== Gallus gallus NP_001161480.1 (dolichyl-diphosphooligosaccharide--protein glycosyltransferase 48 kDa subunit) ==

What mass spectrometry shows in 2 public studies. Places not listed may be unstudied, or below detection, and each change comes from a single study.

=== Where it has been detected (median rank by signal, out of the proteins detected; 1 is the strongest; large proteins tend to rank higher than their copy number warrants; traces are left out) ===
* DF-1 cells  no. 210 of 2800 (1 study)
* DF-1 cells (Gallus gallus with Infectious bursal disease virus)  no. 280 of 2900 (1 study)
* upper beak epithelium  no. 640 of 1500 (1 study)
* egg tooth  no. 820 of 1400 (1 study)